Metabolites identified in Escherichia coli BW25113 cell extracts by native metabolomics with CutA

Methanol extracts of exponentially growing wild-type Escherichia coli cell pellets were separated by liquid chromatography and analysed by mass spectrometry. In this native metabolomics set-up the purified E. coli protein CutA is infused after the column, so that small molecules which bind it can be recognised as protein–ligand complexes. CutA is a small trimeric protein originally linked to tolerance of copper and other divalent metal ions. The compounds listed were named by matching their fragment spectra to reference libraries.

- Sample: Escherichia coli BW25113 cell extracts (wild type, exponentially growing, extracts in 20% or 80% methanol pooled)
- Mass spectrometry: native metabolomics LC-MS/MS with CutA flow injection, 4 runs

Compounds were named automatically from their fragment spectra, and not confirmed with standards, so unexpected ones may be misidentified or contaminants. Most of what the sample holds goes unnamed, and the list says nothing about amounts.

metabolite,runs_seen_in
Lumichrome,4/4
N1-Acetylspermidine,4/4
N6-Succinyladenosine,4/4
Uric acid,3/4
3'-Dephosphocoenzyme A,2/4
Arginine,2/4
Methionine,2/4
"N,N'-Diacetylcadaverine",2/4
"N,N'-Diacetylputrescine",2/4
N-Acetylmuramic acid,2/4
N-Acetylputrescine,2/4
Pantothenic acid,2/4
Pterin,2/4
Pterin-6-carboxylic acid,2/4
Pteroic acid,2/4
Riboflavin,2/4
Thymine,2/4

Several identifications are pteridines related to folate breakdown, namely pterin, pterin-6-carboxylic acid and pteroic acid, alongside riboflavin and its breakdown product lumichrome. Acetylated polyamines such as N1-acetylspermidine, N-acetylputrescine and N,N'-diacetylputrescine also recur. The four runs are technical replicates of one pooled extract, not independent cultures. The list covers only library-matched compounds and is far from a complete metabolite inventory.